**SERPINA1 Alpha-1-antiproteinase, Bos taurus**

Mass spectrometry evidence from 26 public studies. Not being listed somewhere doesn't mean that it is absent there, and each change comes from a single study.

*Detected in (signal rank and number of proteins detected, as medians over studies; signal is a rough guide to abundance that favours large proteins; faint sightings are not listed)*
• blood serum  #2 of 400 (1 study)
• testis  #20 of 4400 (1 study)
• foodcrust  #11 of 230 (1 study)
• blood plasma  #18 of 220 (2 studies, 16 to 19)
• vitreous humor  #52 of 1200 (1 study)
• anterior pituitary  #190 of 3800 (1 study)
• kefir (microbial community with Bos taurus)  #72 of 390 (1 study)
• milk  #80 of 410 (2 studies, 58 to 100)
• milk (Bos mutus with Bos taurus)  #82 of 410 (1 study)
• sour cream (microbial community with Bos taurus)  #89 of 400 (1 study)
• rumen wall  #110 of 560 (1 study)
• rumen epithelium  #300 of 3000 (1 study)
• kidney  #440 of 5200 (1 study)
• submandibular gland  #350 of 3100 (1 study)
• liver  #180 of 720 (1 study)
• arcuate nucleus  #460 of 4300 (1 study)
• peripheral blood lymphocytes  #300 of 1900 (1 study)
• yogurt (microbial community with Bos taurus)  #180 of 580 (1 study)
• cottage cheese (microbial community with Bos taurus)  #240 of 700 (1 study)
• embryo  #380 of 1700 (1 study)
• skeletal muscle  #300 of 940 (1 study)
• cumulus cells  #590 of 2100 (1 study)
• Brie cheese (microbial community with Bos taurus)  #610 of 1400 (1 study)
• corpus luteum  #730 of 1700 (1 study)

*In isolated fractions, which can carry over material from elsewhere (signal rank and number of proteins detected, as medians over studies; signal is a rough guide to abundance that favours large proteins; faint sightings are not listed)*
• blood serum, filter-retained particles  #5 of 1100 (1 study)
• fetal bovine serum, small extracellular vesicles  #6 of 800 (1 study)
• milk, extracellular vesicles  #48 of 490 (1 study)
• infant formula, extracellular vesicles  #71 of 480 (1 study)
• uterine fluid, extracellular vesicles  #250 of 2100 (1 study)
• heart, mitochondria  #950 of 3500 (1 study)

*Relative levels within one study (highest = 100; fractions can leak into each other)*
• ovarian medulla decellularized extracellular matrix 100, ovarian cortex decellularized extracellular matrix 61, oviduct decellularized extracellular matrix 59, endometrium decellularized extracellular matrix 44

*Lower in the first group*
• heat inactivation after EV depletion vs heat inactivation before EV depletion — small extracellular vesicles isolated by ultracentrifugation from foetal bovine serum — 2.7x (n=3)